Plasmodium falciparum PF3D7_0513000, Uncharacterized protein [Q8I3X7]

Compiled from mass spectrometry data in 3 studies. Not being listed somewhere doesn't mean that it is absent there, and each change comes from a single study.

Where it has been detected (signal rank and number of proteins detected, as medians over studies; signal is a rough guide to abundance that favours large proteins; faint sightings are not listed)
- stage V gametocytes — #220 of 2300 (1 study)
- cultured cells — #2800 of 4100 (1 study)

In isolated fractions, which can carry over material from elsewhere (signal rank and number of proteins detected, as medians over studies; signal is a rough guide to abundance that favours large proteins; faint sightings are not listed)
- gametocytes, 45-60% sucrose fraction — #59 of 1700 (1 study)
- gametocytes, 35-45% sucrose fraction — #94 of 1700 (1 study)
- gametocytes, 25-35% sucrose fraction — #230 of 1600 (1 study)

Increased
- DPL deletion vs wild type, day 6 [Plasmodium falciparum IGP2 gametocytes in cultured human red blood cells]: 1.8× (n=4)
- DPL deletion vs wild type, day 9 [Plasmodium falciparum IGP2 gametocytes in cultured human red blood cells]: 2× (n=4)

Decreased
- GID1 knockout vs wild type [Plasmodium falciparum parasites in cultured human red blood cells, whole cell lysate]: 1.7× (n=5)
- GID2 knockout vs wild type [Plasmodium falciparum parasites in cultured human red blood cells, whole cell lysate]: 2.2× (n=5)
- GD1 knockout vs wild type, day 3 [Plasmodium falciparum gametocytes in cultured human red blood cells]: 2.5× (n=5)
- GD1 knockout vs wild type, day 5 [Plasmodium falciparum gametocytes in cultured human red blood cells]: 1.8× (n=5)